**TAF6L, TAF domain-containing protein, Gallus gallus [A0A1D5P9R0]**

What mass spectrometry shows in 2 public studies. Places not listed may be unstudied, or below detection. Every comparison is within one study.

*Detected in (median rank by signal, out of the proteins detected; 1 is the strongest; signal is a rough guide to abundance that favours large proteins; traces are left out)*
bursa of Fabricius (Gallus gallus with Reticuloendotheliosis virus) | #3300 of 5600 (1 study)
chondrogenic micromass culture | #3900 of 5900 (1 study)

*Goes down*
day 15 vs day 1 of chondrogenic culture — chondrogenic micromass cultures from chicken embryonic limb bud chondroprogenitor cells — quantified only in Day 1 (n=3)
day 6 vs day 1 of chondrogenic culture — chondrogenic micromass cultures from chicken embryonic limb bud chondroprogenitor cells — 1.7-fold (n=3)